**Granzyme M (GZMM) in Homo sapiens [P51124]**

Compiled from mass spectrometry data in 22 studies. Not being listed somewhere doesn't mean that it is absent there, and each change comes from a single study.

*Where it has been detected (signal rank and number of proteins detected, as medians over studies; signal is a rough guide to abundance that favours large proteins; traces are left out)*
* CD8+ T cell clones | #610 of 2800 (1 study)
* CD8+ T cells | #760 of 2600 (1 study)
* CD8+ CAR-T cells | #1300 of 6400 (1 study)
* umbilical cord blood | #1200 of 2200 (1 study)
* CD3+ T cells | #1500 of 3100 (1 study)
* CD4+ CAR-T cells | #2100 of 5100 (1 study)
* T cells | #2400 of 4000 (3 studies, 1900 to 3200)
* peripheral blood mononuclear cells | #3200 of 6300 (3 studies, 1500 to 3800)
* CD4+CCR6+ T cells | #3000 of 5000 (1 study)
* CD4+ T cells | #3800 of 7700 (2 studies, 3400 to 4300)
* peripheral blood AML blasts | #3500 of 5500 (1 study)
* vertebra bone marrow | #3600 of 5400 (1 study)

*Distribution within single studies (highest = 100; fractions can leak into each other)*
* Kupffer cells 100
* TALL-104 cells 100, P12-ICHIKAWA cells 79, CCRF-CEM cells 76, COG-LL-332h cells 50, down to NALM-16 cells 6

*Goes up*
* doxycycline-induced EWSR1-FLI1 knockdown vs untreated, in human CHLA-10 Ewing sarcoma cells with doxycycline-inducible EWSR1-FLI1 shRNA: 1.8× (n=3)

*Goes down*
* anti-CD3/CD28 activation with IL-2 (24 h) vs unstimulated, in human CD8+ T cells isolated from peripheral blood: 6.4× (n=3)
* activation for 18 h vs unstimulated, in human Jurkat T cells: 1.8× (n=3)
* stimulation (anti-CD3/CD28, IL-12, IL-18, 18 h) vs IL-2 only, in IL-2 expanded human MAIT cells isolated from blood and cultured: 1.8× (n=4)

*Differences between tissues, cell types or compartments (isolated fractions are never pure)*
* nucleus vs cytosol, resting cells, in Homo sapiens CD4+ T cells: 3.8× higher (n=3)